== Rattus norvegicus Syndecan-4 (Sdc4) ==

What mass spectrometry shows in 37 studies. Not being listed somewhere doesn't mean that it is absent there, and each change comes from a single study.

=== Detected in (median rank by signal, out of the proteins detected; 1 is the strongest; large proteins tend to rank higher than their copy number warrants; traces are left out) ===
glomerulus; #1300 of 6200 (1 study)
submandibular gland; #1200 of 4700 (1 study)
cerebellar white matter; #1500 of 4900 (1 study)
urine; #960 of 1900 (1 study)
cerebellum molecular layer; #1600 of 5100 (1 study)
kidney; #1500 of 4000 (6 studies, 880 to 2500)
bone marrow mesenchymal stromal cells; #2000 of 7300 (1 study)
lateral septum; #1600 of 3800 (1 study)
kidney tubules; #2100 of 5900 (1 study)
cerebral cortex; #1800 of 3900 (1 study)
liver; #1700 of 2500 (3 studies, 120 to 3400)
lung; #2500 of 5100 (1 study)
medial amygdala; #2500 of 4500 (1 study)
cardiomyocytes; #2400 of 4000 (1 study)
brain; #2800 of 5500 (2 studies, 1700 to 3800)
hippocampus; #2900 of 5600 (5 studies, 2600 to 4400)
frontal cortex; #2900 of 5800 (2 studies, 2200 to 3700)
medial prefrontal cortex; #2700 of 4500 (1 study)
neurointermediate lobe of pituitary; #3500 of 7300 (2 studies, 3500 to 3600)
spinal cord; #3500 of 5500 (4 studies, 1500 to 4900)
NR8383 cells; #3900 of 6000 (1 study)

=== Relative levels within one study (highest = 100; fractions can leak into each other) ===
kidney 100, lung 29, testis 6

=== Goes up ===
NHE6 knockout vs wild type — hippocampus of young (1.5-month-old) male rats — 1.4× (n=7)
NHE6 knockout vs wild type — hippocampus of 8.5-month-old male rats — 1.4× (n=7)
7-day myotubes vs undifferentiated myoblasts — membrane-enriched fraction of rat L6 myoblast cell line differentiated into myotubes — 1.4× (n=3)
Tbx18 transduction vs GFP transduction — neonatal rat ventricular myocytes in culture — 1.3× (n=5)
iE-DAP (24 h) vs untreated — rat alveolar macrophage NR8383 cells — 2.8× (n=4)
3D spheroid culture vs 2D monolayer culture — primary cells from DMBA-induced mammary tumours of female Wistar rats, expanded in culture — 2.7× (n=5)
Torin1 vs untreated, wild type — rat RCS chondrosarcoma cells — 1.5× (n=4)

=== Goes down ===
angiotumoroid (tumor cells plus microvascular fragments) vs microvascular fragment spheroid — angiotumoroids of primary rat breast tumor cells co-cultured with adipose-derived microvascular fragments in low-attachment culture vs spheroids of rat adipose-derived microvascular fragments grown in low-attachment culture — 1.8× (n=4)
collagenase (24 h) vs untreated — precision-cut liver slices from adult Wistar rats cultured ex vivo — 2× (n=3)
collagenase plus benzonase (24 h) vs untreated — precision-cut liver slices from adult Wistar rats cultured ex vivo — 1.7× (n=3)

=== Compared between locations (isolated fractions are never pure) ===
kidney vs lung — Rattus norvegicus — 5.4× higher (n=8, technical repeats)
lung vs kidney — Rattus norvegicus — 3.7× lower (n=4)
testis vs kidney — Rattus norvegicus — 16× lower (n=4)

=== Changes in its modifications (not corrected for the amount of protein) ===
S183 phosphorylation (P34901): cyclosporine A (3 weeks) vs saline vehicle — kidney of Wistar rats — 1.3× lower (n=4)